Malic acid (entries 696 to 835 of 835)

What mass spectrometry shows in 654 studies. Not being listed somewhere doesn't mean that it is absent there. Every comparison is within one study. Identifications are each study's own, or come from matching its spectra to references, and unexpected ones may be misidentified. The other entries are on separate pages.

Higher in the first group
42 days of cold storage vs 1 day [leukodepleted packed red blood cells from healthy adult donors in ACD-A/AS-3 additive solution, cold-stored]: 2.2x (n=6)
germinated 24 h (30 °C, 6 h light, 110% water) vs soaked 5 h [seeds of cowpea (Vigna unguiculata)]: 1.6x (n=3)
SLC31A1 knockout vs control intergenic sgRNA, both expressing RFP [human SEM leukemia cells expressing RFP]: 1.6x (n=3)
day 12 vs day 0 of adipogenic differentiation [human SGBS cells during adipogenic differentiation]: 2.3x (n=6)
rosiglitazone vs no rosiglitazone, both with GW9662 [human SGBS cells differentiated into adipocytes in culture (intracellular extracts)]: 1.5x (n=4)
rosiglitazone vs untreated differentiation [human SGBS cells differentiated in culture into adipocytes]: 9.8x (n=4)
mto1 mutant vs wild type [aerial parts of 18-day-old Arabidopsis thaliana Col-0 plants grown on MS medium]: 1.5x (n=13)
nitrogen deficiency vs nitrogen sufficient, both well watered [shoots of Arabidopsis thaliana accession Col-0]: 1.7x (n=6)
nitrogen deficiency vs nitrogen sufficient, both well watered [shoots of Arabidopsis thaliana accession Cvi-0]: 1.6x (n=7)
9 uM palmitate vs ethanol only, both at 20 min [matrix of isolated skeletal muscle mitochondria from C57BL/6J mice]: 4.1x (n=5)
19 uM palmitate vs ethanol only, both at 20 min [matrix of isolated skeletal muscle mitochondria from C57BL/6J mice]: 7x (n=6)
muscle insulin receptor and IGF-1 receptor double knockout vs floxed control, both given saline [gastrocnemius muscle of mice]: 2.5x (n=6)
Tfam knockout vs wild type [splenic B cells from mice, purified and stimulated in culture for 24 h with IL-4, IL-5, anti-IgM and anti-CD40]: 9.2x (n=3)
6 h mock pre-treatment vs no pre-treatment [conditioned medium (exudate) of Arabidopsis thaliana T87 suspension cells]: 3x (n=7)
five-member bacterial community vs germ-free [urine of adult male Swiss Webster mice]: 7.9x (n=3)
six-member bacterial community vs germ-free [urine of adult male Swiss Webster mice]: 3.6x (n=3)
conventional microbiota vs germ-free [urine of adult male Swiss Webster mice]: 6.2x (n=3)
last week before death vs more than 12 weeks before death [urine of patients with lung cancer]: 2.4x (n=26)

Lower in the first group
antimycin and myxothiazol (24 h) vs ethanol vehicle, in ScURA-expressing cells [human 143B osteosarcoma cells]: 2.4x (n=3)
Idh3b siRNA vs control siRNA, day 7 of differentiation [mouse 3T3-L1 cells]: 2.5x (n=3)
vemurafenib-resistant vs parental [human A375 melanoma cells]: 1.9x (n=4)
mild starvation medium for 16 h vs control medium [human A549 lung carcinoma cells]: 1.8x (n=4)
glutamine deprivation (24 h) vs untreated [human BIN-67 ovarian cancer cells]: 32x (n=4)
cranberry juice vs apple juice [blood plasma of healthy young women]: 1.6x (n=17)
bacitracin and streptomycin vs no antibiotics, both on normal diet [blood plasma of rats]: 1.6x (n=6)
bacitracin and streptomycin vs no antibiotics, both on fructose diet [blood plasma of rats]: 1.6x (n=5)
CT26 tumor-bearing vs non-tumor-bearing [blood plasma of BALB/c mice]: 3.4x (n=6)
5-FU vs untreated, in tumor-bearing mice [blood plasma of BALB/c mice]: 1.9x (n=6)
depression symptoms vs no depression symptoms, in postmenopausal women [plasma of postmenopausal women]: 1.7x (n=31)
24-month-old vs 3-month-old [blood plasma of female C57BL/6NCrl mice]: 2x (n=7)
continuous isoflurane anesthesia vs cervical dislocation [serum of adult male C57BL/6J mice]: 2.3x (n=7)
ketamine anesthesia vs cervical dislocation [serum of adult male C57BL/6J mice]: 1.7x (n=7)
chronic Toxoplasma gondii infection (7 weeks) vs uninfected [serum of adult male C57BL/6 mice]: 3x (n=8)
TgLC vs TgL mice after tamoxifen, both fed [serum of adult mice]: 2.1x (n=4)
cecal ligation and puncture vs sham surgery, both gavaged with 12C-serine [serum of adult mice after cecal ligation and puncture vs serum of adult mice after sham surgery]: 1.6x (n=4)
low-fiber purified diet vs chow, both with anti-PD-1 [serum of female C57BL/6J mice bearing subcutaneous tumors]: 1.6x (n=8)
cachectic vs non-cachectic C26 tumor, both on isocaloric feeding [serum of adult male CD2F1 mice bearing C26 colon carcinoma tumors]: 2.7x (n=10)
LPS + IFN-gamma (18 h) vs untreated, in Hif1a knockout cells [bone marrow-derived macrophages from mice]: 2.5x (n=4)
BPTES@MNT-coated titanium vs plain titanium [primary bone mesenchymal stem cells of young male rats cultured on titanium substrates]: 1.9x (n=3)
PTEN, TP53, CDKN2A and CDKN2B knockout vs wild type, both 1 month old [human iPSC-derived brain organoids]: 2.7x (n=5)
PTEN, TP53, CDKN2A and CDKN2B knockout vs wild type, both 4 months old [human iPSC-derived brain organoids]: 1.6x (n=5)
0.05 µM rotenone vs untreated (24 h) [human BT-474 breast cancer cells]: 2.7x (n=3)
0.1 µM rotenone vs untreated (24 h) [human BT-474 breast cancer cells]: 2.7x (n=3)
1 µM rotenone vs untreated (24 h) [human BT-474 breast cancer cells]: 2.2x (n=3)
2 µM rotenone vs untreated (24 h) [human BT-474 breast cancer cells]: 2.2x (n=3); this study has 3 more such comparisons
5 µM Fasnall vs vehicle [human BT-474 breast cancer cells]: 2.5x (n=3)
10 µM Fasnall vs vehicle [human BT-474 breast cancer cells]: 2.2x (n=3)
20 µM Fasnall vs vehicle [human BT-474 breast cancer cells]: 2x (n=3)
40 µM Fasnall vs vehicle [human BT-474 breast cancer cells]: 2.9x (n=3)
5 uM Fasnall vs untreated [human BT-474 breast cancer cells (intracellular metabolites)]: 2x (n=3)
40 uM Fasnall vs untreated [human BT-474 breast cancer cells (intracellular metabolites)]: 4.8x (n=3)
5 mM dimethylmalonate vs untreated [human BT-474 breast cancer cells (intracellular metabolites)]: 1.8x (n=3)
Th17 conditions vs no added cytokines, wild type [in vitro differentiated CD4+ T cells from wild-type C57BL/6 mice]: 1.7x (n=3)
G6pd knockout vs G6pd control [activated splenic naive CD8+ T cells from male C57BL/6J mice, cultured with anti-CD3, anti-CD28 and IL-2 for 24 h]: 13x (n=3)
Pgd knockout vs Pgd flox/flox control [activated splenic CD8+ T cells from mice, cultured 24 h with anti-CD3, anti-CD28 and IL-2]: 2.6x (n=3)
streptomycin treatment vs untreated [cecal contents of adult C57BL/6 mice]: 4.3x (n=4)
high-fat diet (placebo water) vs chow diet [cecal contents of 129S1/SvImJ mice]: 4x (n=4)
high-fat diet (placebo water) vs chow diet [cecal contents of C57BL/6J mice]: 4x (n=3)
wild-type C. difficile R20291 infection vs uninfected [cecal contents of gnotobiotic Swiss Webster mice colonized with B. thetaiotaomicron, C. sporogenes and E. coli]: 6.5x (n=4)
wild-type vs toxin-deficient C. difficile R20291 infection [cecal contents of gnotobiotic Swiss Webster mice colonized with B. thetaiotaomicron, C. sporogenes and E. coli]: 4.1x (n=5)
4 °C vs 22 °C ambient temperature for 7 days [cecal contents of Syrian hamsters]: 1.5x (n=10)
amoxicillin vs vehicle [luminal contents of the cecum of C57BL/6 mice]: 2.2x (n=6)
amoxicillin vs vehicle [luminal contents of the colon of C57BL/6 mice]: 3.9x (n=5)
LPM 20 h vs LPM 4 h [Salmonella Typhimurium ATCC 14028 cells grown in Luria-Bertani medium]: 3.5x (n=3)
rapamycin vs DMSO, wild-type [Saccharomyces cerevisiae cells grown in YPAD medium]: 2x (n=4)
rapamycin vs DMSO, gem1 knockout [Saccharomyces cerevisiae cells grown in YPAD medium]: 3.1x (n=4)
vps27 knockout vs wild-type, both DMSO [Saccharomyces cerevisiae cells grown in SD medium with leucine]: 1.8x (n=3)
37 °C vs 30 °C growth temperature [co-culture of Lentilactobacillus kefiri and Lactobacillus kefiranofaciens cells grown in MRS medium]: 2.7x (n=10)
curcumin vs untreated, 24 h anaerobic growth in TSB [Porphyromonas gingivalis ATCC 33277 cells grown in TSB]: quantified only in control (n=3)
glutamine-free medium vs regular medium [mitochondrial fraction of patient-derived H3K27M diffuse intrinsic pontine glioma cells]: 2.7x (n=6)
glutamine-free medium vs regular medium [nuclear fraction of patient-derived H3K27M diffuse intrinsic pontine glioma cells]: 2.4x (n=6)
glutamine-free medium vs regular medium with glutamine [human DIPG IV H3K27M glioma cells]: 9.2x (n=3)
glutamine-free medium vs regular medium with glutamine [human DIPG XVII H3K27M glioma cells]: 6x (n=3)
glutamine-free medium vs regular medium with glutamine [culture medium of human DIPG IV H3K27M glioma cells]: 4.2x (n=3)
glutamine-free medium vs regular medium with glutamine [culture medium of human DIPG XVII H3K27M glioma cells]: 2.8x (n=3)
glutamine-free medium with alpha-ketoglutarate vs regular medium with glutamine [culture medium of human DIPG XVII H3K27M glioma cells]: 2.9x (n=3)
PP2Cm conditional knockout vs control [L4-L5 dorsal root ganglia of adult mice injected with AAV9-Pirt]: 1.6x (n=6)
SHIN1 (48 h) vs vehicle [lineage-depleted erythroid progenitor cells from E14.5 mouse fetal liver, expanded in culture]: 2.2x (n=3)
clindamycin with placebo (days 26-28) vs baseline [feces of healthy adult domestic shorthair cats]: 3.3x (n=8)
clindamycin with placebo (end of 21-day treatment) vs baseline [feces of healthy adult domestic shorthair research cats]: 2.7x (n=4)
ketogenic diet vs standard diet [feces of AOM/DSS-treated C57BL/6 mice with a humanized gut microbiome]: 2.5x (n=8)
Fh1 knockout vs Fh1fl/fl, both with non-targeting siRNA [mouse Fh1-/- kidney-derived cell clones CL1 and CL19 vs mouse Fh1fl/fl kidney-derived cells]: 7.6x (n=5)
high temperature vs control temperature, 7 days [flag leaves of bread wheat cultivar Sonalika]: 1.5x (n=6)
paclitaxel (24 h) vs untreated [human HCT-116 colorectal cancer cells]: 1.6x (n=4)
high-fat diet (cornmeal + 15% coconut oil) vs non-fat cornmeal diet [heads of adult Drosophila melanogaster flies]: 3.9x (n=24)
CHCHD10 S59L/+ knock-in vs wild type [heart of symptomatic mice]: 1.7x (n=12)
SDHB knockout vs wild type [human HEK293T cells]: 4.9x (n=6)
UQCRC1 knockout vs wild type [human HEK293T cells]: 4.7x (n=6)
6 h stretch vs no stretch, MuRF1 shRNA [culture medium of HL-1 atrial cardiomyocyte cells transduced with MuRF1 shRNA adenovirus]: 1.5x (n=6)
RYL-552 (10x IC50, 2.5 h) vs untreated [MACS-purified trophozoite-stage Plasmodium falciparum-infected red blood cells from culture]: 2.3x (n=3)
MLN0128 (10x IC50, 2.5 h) vs untreated [MACS-purified trophozoite-stage Plasmodium falciparum 3D7-infected human red blood cells]: 1.5x (n=3)
TCMDC-124553 (10x IC50, 2.5 h) vs no drug [purified 3D7 Plasmodium falciparum-infected human red blood cells]: 1.5x (n=3)
AZD0156 (10x IC50, 2.5 h) vs no drug [magnetically purified Plasmodium falciparum 3D7-infected red blood cells]: 1.6x (n=3)
Dars2 knockout vs control, both Dars2 fl/fl mice given tamoxifen [intestinal epithelial cells from the proximal small intestine of adult Dars2 fl/fl mice]: 1.6x (n=8)
FDX2 loss (doxycycline withdrawal for 5 days) vs FDX2 expressed (with doxycycline) [human JHOC5 ovarian cancer cells with doxycycline-inducible FDX2 knockout]: 1.6x (n=4)
SHIN1 (1.25 uM, 48 h) vs vehicle, both in 2000 nM folic acid [human K562 cells]: 2.1x (n=3)
moderate hyperglycemia (intensive insulin) vs severe hyperglycemia (standard insulin) in streptozotocin diabetes [kidney cortex of male Sprague Dawley rats]: 1.5x (n=12)
Fh1 knockout vs Fh1 floxed, both with Cas9 only [Fh1 floxed mouse kidney epithelial cells expressing Cas9]: 3.8x (n=3)
Fh1 knockout vs Fh1 floxed, both with Cas9 only [Fh1 floxed mouse kidney epithelial cells expressing Cas9]: 7.4x (n=3)
low-nutrient diet vs standard diet, in control larvae [whole wandering third-instar larvae of Drosophila melanogaster carrying daGAL4 driver only]: 1.7x (n=5)
high-fat high-sucrose diet vs chow diet [liver of adult male C57BL/6J mice]: 1.7x (n=3)
high-fat diet with 1.5% BHA vs high-fat diet alone [liver of adult male and female C57BL/6J mice]: 1.9x (n=14)
antimicrobials vs untreated control [liver of adult zebrafish]: 2.3x (n=8)
bleomycin vs PBS [lungs of adult C57BL/6 mice]: 2.4x (n=5)
mild starvation medium for 16 h vs control medium [human MCF7 breast cancer cells]: 1.7x (n=4)
radioresistant vs parental cells [human MDA-MB-231 breast cancer cells]: 2.1x (n=5)
homocysteine medium (48 h) vs methionine medium [human MDA-MB-468 breast cancer cells]: 1.7x (n=4)
inosine vs vehicle, both in 2,000 nM folic acid [mouse erythroleukemia (MEL) cells]: 1.5x (n=3)
SHIN1 (1.25 uM) vs vehicle, both in 2000 nM folic acid [mouse erythroleukemia (MEL) cells]: 1.8x (n=3)
100 nM folic acid for 8 days vs 2,000 nM folic acid [mouse erythroleukemia (MEL) cells in culture]: 1.7x (n=3)
hypoxia vs normoxia [mitochondrial fraction of mouse bone marrow mesenchymal stem cells, cultured]: 1.7x (n=4)
maturity period vs expansion period [mother bulbs of field-grown Corydalis yanhusuo]: 1.8x (n=3)
BCS copper chelation (6-8 days) vs vehicle [human NALM6 B-cell acute lymphoblastic leukemia cells]: 2.2x (n=3)
tamoxifen-induced GPX4 knockout (72 h) vs untreated [culture medium of Pfa1 mouse embryonic fibroblast cells]: 2x (n=5)
compound C6 deubiquitinase inhibitor vs DMSO vehicle [mouse RAW macrophage cells]: 1.7x (n=5)
late (24 h) vs early (12 h) imbibition at 25°C [seeds of Lens culinaris cv. Anicia]: 2.4x (n=3)
late (24 h) vs early (8 h) imbibition at 30°C [seeds of Lens culinaris cv. Anicia]: 1.7x (n=3)
Ky-2 plus NaCl vs NaCl alone, 10 h [whole seedlings of Arabidopsis thaliana Col-0 grown in liquid culture]: 2.7x (n=6)
Ky-2 plus NaCl vs NaCl alone, 24 h [whole seedlings of Arabidopsis thaliana Col-0 grown in liquid culture]: 2.4x (n=5)
Ky-2 vs untreated, no NaCl [whole seedlings of Arabidopsis thaliana Col-0 grown in liquid culture]: 2.2x (n=3)
day 3 vs day 0 of adipogenic differentiation [human SGBS cells during adipogenic differentiation]: 2.5x (n=6)
day 6 vs day 0 of adipogenic differentiation [human SGBS cells during adipogenic differentiation]: 2.9x (n=6)
day 9 vs day 0 of adipogenic differentiation [human SGBS cells during adipogenic differentiation]: 2.1x (n=6)
20 min vs 0 min incubation with 9.6 uM palmitic acid [extramitochondrial buffer of isolated skeletal muscle mitochondria from adult male mice]: 5x (n=6)
20 min vs 0 min incubation with 9.6 uM palmitoyl carnitine [extramitochondrial buffer of isolated skeletal muscle mitochondria from adult male mice]: 3.7x (n=6)
20 min vs 0 min incubation, ethanol only [extramitochondrial buffer of isolated skeletal muscle mitochondria from C57BL/6J mice]: 6.4x (n=7)
ketamine anesthesia vs cervical dislocation [gastrocnemius skeletal muscle of adult male C57BL/6J mice]: 1.6x (n=8)
streptomycin treatment vs untreated [lower small intestine contents of adult C57BL/6 mice]: 4.2x (n=4)
ASCL1-high neuroendocrine floaters vs ASCL1-low non-neuroendocrine stickers [small cell lung cancer cells derived from Rb1/Trp53 floxed (RP) mouse tumours]: 2.9x (n=10)
AP20187 24 h vs vehicle, wild-type ATF4 [human U2OS osteosarcoma cells with AP20187-dimerizable PERK]: 1.8x (n=3)
SLC1A1 knockout vs non-targeting control guide [human UMRC-6 clear cell renal carcinoma cells expressing CRISPR guides]: 2.3x (n=3)

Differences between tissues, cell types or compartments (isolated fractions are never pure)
ileum vs duodenum [intestinal contents of healthy adult dogs]: 3.6x lower (n=6)
kidney vs heart [Mus musculus]: 1.9x lower (n=8)
kidney vs heart interstitial fluid [Mus musculus interstitial fluid]: 2.2x lower (n=8)
liver vs heart interstitial fluid [Mus musculus interstitial fluid]: 1.8x lower (n=8)
lung vs heart interstitial fluid [Mus musculus interstitial fluid]: 1.8x lower (n=8)
4 cm root segment vs 2 cm root segment [roots of wild-type Arabidopsis thaliana grown on ArtSoil for 3 weeks]: 4x lower (n=3)
6 cm root segment vs 2 cm root segment [roots of wild-type Arabidopsis thaliana grown on ArtSoil for 3 weeks]: 3.8x lower (n=3)
6 cm vs 2 cm root segment in sweet4 mutant [roots of Arabidopsis thaliana sweet4 mutant grown on ArtSoil for 3 weeks]: 2.7x lower (n=4)
tumor interstitial fluid vs plasma [Mus musculus]: 3.5x higher (n=14)